## Caecal polar metabolites 45 minutes after restraint stress in colonized germ-free mouse (Mus musculus)

These adult male C57BL/6J mice were born germ-free and acquired a gut microbiota at weaning through exposure to bedding from conventional mice. They were restrained for 15 minutes, returned to their home cage, and culled 45 minutes later. Their caecal contents were compared with unstressed, transported controls by untargeted LC-MS; this fraction covers early-eluting polar compounds.

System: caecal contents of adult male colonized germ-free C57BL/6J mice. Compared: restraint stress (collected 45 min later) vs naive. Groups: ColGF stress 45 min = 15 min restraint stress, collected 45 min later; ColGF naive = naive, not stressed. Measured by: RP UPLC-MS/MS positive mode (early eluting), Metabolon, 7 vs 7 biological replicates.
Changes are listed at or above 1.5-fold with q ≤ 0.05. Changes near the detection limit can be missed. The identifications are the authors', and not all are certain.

Of 246 compounds tested, 5 were higher and 2 lower in “ColGF stress 45 min” than in “ColGF naive”.

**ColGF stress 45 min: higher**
Glycerophosphoserine (tentative): 4.9x, 7/7 agree; N-Acetylhistamine: 4.1x, 7/7 agree; N2-Acetyl-N6-methyllysine: 2.4x, 7/7 agree; N1-Acetylspermidine or N8-Acetylspermidine: 2.1x, 7/7 agree; N-Acetylcadaverine: 1.8x, 7/7 agree.

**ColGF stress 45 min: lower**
Diacetylchitobiose: 2.2x, 6/6 agree; Choline: 1.9x, 7/7 agree.

Several N-acetylated amines rise together: N-acetylhistamine, N1- or N8-acetylspermidine and N-acetylcadaverine. Acetylation of amines is carried out by both host and gut bacteria. Diacetylchitobiose, a chitin breakdown product, falls.